**anxa2a, Annexin, Danio rerio**

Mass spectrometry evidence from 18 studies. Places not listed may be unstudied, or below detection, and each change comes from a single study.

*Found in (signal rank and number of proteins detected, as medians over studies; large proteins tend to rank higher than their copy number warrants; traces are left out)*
PAC2 cells  no. 56 of 6400 (1 study)
atrium  no. 140 of 5300 (1 study)
heart atrium  no. 59 of 830 (1 study)
ventricle  no. 190 of 5000 (1 study)
eye  no. 120 of 1700 (2 studies, 100 to 130)
sperm  no. 240 of 4700 (1 study)
testis  no. 130 of 1100 (1 study)
heart  no. 200 of 1200 (1 study)
larval trunk  no. 460 of 5700 (1 study)
larva  no. 490 of 6000 (1 study)
gastrointestinal tract  no. 280 of 1700 (1 study)
endothelial cells  no. 520 of 2000 (1 study)
heart ventricle  no. 260 of 440 (1 study)
medulla oblongata  no. 300 of 580 (1 study)
liver  no. 890 of 3000 (2 studies, 340 to 1400)
embryo  no. 550 of 1000 (2 studies, 330 to 770)

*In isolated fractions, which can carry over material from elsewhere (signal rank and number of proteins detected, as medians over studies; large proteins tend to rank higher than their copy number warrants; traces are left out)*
lens, cortex  no. 92 of 1600 (1 study)
lens, nucleus  no. 170 of 1500 (1 study)

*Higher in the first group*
day 28 (late stationary phase) vs day 4 (early exponential phase), in zebrafish PAC2 embryonic cell line cultured cells: 1.9× (n=3)
day 18 (early stationary phase) vs day 7 (mid-exponential phase), in zebrafish PAC2 embryonic cell line cultured cells: 1.6× (n=3)

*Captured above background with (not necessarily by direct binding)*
half-decellularized vs native whole ventricles, in ventricles of adult zebrafish hearts: 2.4× (n=3)